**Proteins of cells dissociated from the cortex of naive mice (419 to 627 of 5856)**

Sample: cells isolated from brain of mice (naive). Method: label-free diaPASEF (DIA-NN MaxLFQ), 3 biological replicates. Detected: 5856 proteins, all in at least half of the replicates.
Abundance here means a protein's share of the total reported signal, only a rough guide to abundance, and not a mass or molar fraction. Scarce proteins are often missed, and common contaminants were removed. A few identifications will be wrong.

| gene name | share (%) | found in |
| --- | --- | --- |
| Cox7c | 0.044 | 3/3 |
| Hadhb | 0.044 | 3/3 |
| Taf6l | 0.044 | 3/3 |
| Arhgdia | 0.044 | 3/3 |
| Abat | 0.043 | 3/3 |
| Ndufa5 | 0.043 | 3/3 |
| Epb41l1 | 0.043 | 3/3 |
| Slc6a1 | 0.043 | 3/3 |
| Ndufb6 | 0.043 | 3/3 |
| Gnb2 | 0.043 | 3/3 |
| Gap43 | 0.043 | 3/3 |
| Pdxp | 0.043 | 3/3 |
| Dnm1l | 0.043 | 3/3 |
| Necap1 | 0.043 | 3/3 |
| Sv2b | 0.043 | 3/3 |
| Prkaca/Prkacb | 0.042 | 3/3 |
| Acp1 | 0.042 | 3/3 |
| Gstm5 | 0.042 | 3/3 |
| Otub1 | 0.042 | 3/3 |
| Mdm1 | 0.042 | 3/3 |
| Cd34 | 0.042 | 3/3 |
| Fscn1 | 0.042 | 3/3 |
| Pfkm | 0.042 | 3/3 |
| Fkbp1a | 0.042 | 3/3 |
| Orc5 | 0.042 | 3/3 |
| Atp6v1f | 0.042 | 3/3 |
| Anxa7 | 0.042 | 3/3 |
| Plec | 0.042 | 3/3 |
| Arl8a/Arl8b | 0.042 | 3/3 |
| Gnai1 | 0.042 | 3/3 |
| Hspa12a | 0.042 | 3/3 |
| Cep152 | 0.041 | 3/3 |
| Hspa4 | 0.041 | 3/3 |
| Eef2 | 0.041 | 3/3 |
| Rph3a | 0.041 | 3/3 |
| Atp2b4 | 0.041 | 3/3 |
| Cttn | 0.041 | 3/3 |
| Nefm | 0.041 | 3/3 |
| Gng12 | 0.041 | 3/3 |
| Actr1a/Actr1b | 0.041 | 3/3 |
| Cap1 | 0.041 | 3/3 |
| Fam107b | 0.04 | 2/3 |
| Rabl3 | 0.04 | 3/3 |
| Cstf3 | 0.04 | 3/3 |
| Hagh | 0.04 | 3/3 |
| Cbr1 | 0.04 | 3/3 |
| Cd47 | 0.04 | 3/3 |
| Tmem161b | 0.04 | 3/3 |
| Oxct1 | 0.04 | 3/3 |
| Angptl1 | 0.04 | 3/3 |
| Mcm6 | 0.039 | 3/3 |
| Nptxr | 0.039 | 3/3 |
| Plekho1 | 0.039 | 3/3 |
| Ndufb5 | 0.039 | 3/3 |
| Gtf2f2 | 0.039 | 3/3 |
| Cadm1 | 0.039 | 3/3 |
| Myo5a | 0.039 | 3/3 |
| Plcb1 | 0.039 | 3/3 |
| Nipsnap1 | 0.038 | 3/3 |
| Ndufa2 | 0.038 | 3/3 |
| Usp5 | 0.038 | 3/3 |
| Sh3glb2 | 0.038 | 3/3 |
| Ndufv2 | 0.038 | 3/3 |
| Camkv | 0.038 | 3/3 |
| Ncdn | 0.038 | 3/3 |
| Vps35 | 0.038 | 3/3 |
| Ndufb11 | 0.038 | 3/3 |
| Lgi1 | 0.038 | 3/3 |
| Psmb8 | 0.037 | 3/3 |
| Ndufa7 | 0.037 | 3/3 |
| Phyhip | 0.037 | 3/3 |
| Omg | 0.037 | 3/3 |
| Cyb5a | 0.037 | 3/3 |
| Ppib | 0.037 | 3/3 |
| Ubac2 | 0.037 | 3/3 |
| Mtatp8 | 0.037 | 3/3 |
| Ndufb8 | 0.037 | 3/3 |
| Bdh1 | 0.037 | 3/3 |
| Grm2 | 0.037 | 3/3 |
| Echdc2 | 0.036 | 3/3 |
| Ripor2 | 0.036 | 3/3 |
| Pcp4 | 0.036 | 3/3 |
| Ndufab1 | 0.036 | 3/3 |
| Fabp3 | 0.036 | 3/3 |
| Dpysl4 | 0.036 | 3/3 |
| Add1 | 0.036 | 3/3 |
| Pdhx | 0.036 | 3/3 |
| Eif5a | 0.036 | 3/3 |
| Ndufb1 | 0.036 | 3/3 |
| Rab1a | 0.036 | 3/3 |
| Septin11 | 0.035 | 3/3 |
| Rgs7 | 0.035 | 3/3 |
| Idh2 | 0.035 | 3/3 |
| Atp6v1b1 | 0.035 | 3/3 |
| Afm | 0.035 | 3/3 |
| Gpd1l | 0.035 | 3/3 |
| Opa1 | 0.035 | 3/3 |
| Aldh6a1 | 0.035 | 3/3 |
| Dpysl5 | 0.035 | 3/3 |
| Cyfip2 | 0.035 | 3/3 |
| Prkcg | 0.035 | 3/3 |
| Ndufv3 | 0.035 | 3/3 |
| Vapb | 0.035 | 3/3 |
| Slc24a2 | 0.034 | 3/3 |
| Pfkp | 0.034 | 3/3 |
| Plekhh2 | 0.034 | 3/3 |
| Gnas | 0.034 | 3/3 |
| Impa1 | 0.034 | 3/3 |
| Nfasc | 0.034 | 3/3 |
| Trim23 | 0.034 | 3/3 |
| Tmc5 | 0.034 | 3/3 |
| Scn2b | 0.034 | 3/3 |
| Tecr | 0.034 | 3/3 |
| Slc25a13 | 0.034 | 3/3 |
| Timm9 | 0.034 | 3/3 |
| Phb2 | 0.033 | 3/3 |
| Gnaz | 0.033 | 3/3 |
| Dstn | 0.033 | 3/3 |
| Stk33 | 0.033 | 3/3 |
| Gm21876 | 0.033 | 3/3 |
| Gsn | 0.033 | 3/3 |
| Sbf1 | 0.033 | 3/3 |
| Cend1 | 0.033 | 3/3 |
| Cct2 | 0.033 | 3/3 |
| Septin8 | 0.033 | 3/3 |
| Dnajc11 | 0.033 | 3/3 |
| Rab43 | 0.033 | 3/3 |
| Ndufs8 | 0.033 | 3/3 |
| P4hb | 0.033 | 3/3 |
| Prkar2b | 0.032 | 3/3 |
| Ndufs5 | 0.032 | 3/3 |
| H1-4 | 0.032 | 3/3 |
| Il1r1 | 0.032 | 3/3 |
| Cep120 | 0.032 | 3/3 |
| Pc | 0.032 | 3/3 |
| Ulk2 | 0.032 | 3/3 |
| Abca17 | 0.032 | 3/3 |
| Actr3 | 0.032 | 3/3 |
| Rap1gds1 | 0.032 | 3/3 |
| Gpr37l1 | 0.032 | 3/3 |
| Srcin1 | 0.032 | 3/3 |
| Ndufb4 | 0.031 | 3/3 |
| Anks1b | 0.031 | 3/3 |
| Alcam | 0.031 | 3/3 |
| Cyb5r3 | 0.031 | 3/3 |
| Nkrf | 0.031 | 3/3 |
| Slc32a1 | 0.031 | 3/3 |
| Mul1 | 0.031 | 3/3 |
| Npepps | 0.031 | 3/3 |
| Pea15 | 0.031 | 3/3 |
| Syngap1 | 0.031 | 3/3 |
| Tcp1 | 0.031 | 3/3 |
| Igsf8 | 0.031 | 3/3 |
| Upf2 | 0.031 | 3/3 |
| Acot13 | 0.031 | 3/3 |
| Lasp1 | 0.031 | 3/3 |
| Ube2l3 | 0.031 | 3/3 |
| Rrn3 | 0.03 | 2/3 |
| Nherf1 | 0.03 | 3/3 |
| Auh | 0.03 | 3/3 |
| Camk2g | 0.03 | 3/3 |
| Mylk | 0.03 | 3/3 |
| Ank2 | 0.03 | 3/3 |
| Pcdh1 | 0.03 | 3/3 |
| Capzb | 0.03 | 3/3 |
| Ndufa9 | 0.03 | 3/3 |
| Nop53 | 0.03 | 3/3 |
| Col1a1 | 0.029 | 3/3 |
| Acly | 0.029 | 3/3 |
| Cplx1 | 0.029 | 3/3 |
| Hapln1 | 0.029 | 3/3 |
| Nrn1 | 0.029 | 3/3 |
| Lancl2 | 0.029 | 3/3 |
| Gmfb | 0.029 | 3/3 |
| Uba1 | 0.029 | 3/3 |
| Adam22 | 0.029 | 3/3 |
| Myh10 | 0.029 | 3/3 |
| Calb1 | 0.028 | 3/3 |
| Kiaa0513 | 0.028 | 3/3 |
| Mapre2 | 0.028 | 3/3 |
| Actr2 | 0.028 | 3/3 |
| Ncan | 0.028 | 3/3 |
| Cct4 | 0.028 | 3/3 |
| Echs1 | 0.028 | 3/3 |
| Crmp1 | 0.028 | 3/3 |
| Tmod2 | 0.028 | 3/3 |
| Baiap2 | 0.028 | 3/3 |
| Cand1 | 0.028 | 3/3 |
| Tpm1 | 0.028 | 3/3 |
| Cyb5b | 0.028 | 3/3 |
| Nipsnap2 | 0.028 | 3/3 |
| Acadl | 0.028 | 3/3 |
| Flot1 | 0.028 | 3/3 |
| Coro1b | 0.028 | 3/3 |
| Tnr | 0.027 | 3/3 |
| Ndufa12 | 0.027 | 3/3 |
| Fbln1 | 0.027 | 3/3 |
| Mtarc2 | 0.027 | 3/3 |
| Rap2a | 0.027 | 3/3 |
| Atl1 | 0.027 | 3/3 |
| Idh1 | 0.027 | 3/3 |
| Ndrg2 | 0.027 | 3/3 |
| Etfb | 0.027 | 3/3 |
| Synpo | 0.027 | 3/3 |
| Banf1 | 0.027 | 3/3 |
| Septin9 | 0.027 | 3/3 |
| Tubb1 | 0.027 | 3/3 |
| Rpl12 | 0.027 | 3/3 |
| Eps15l1 | 0.027 | 3/3 |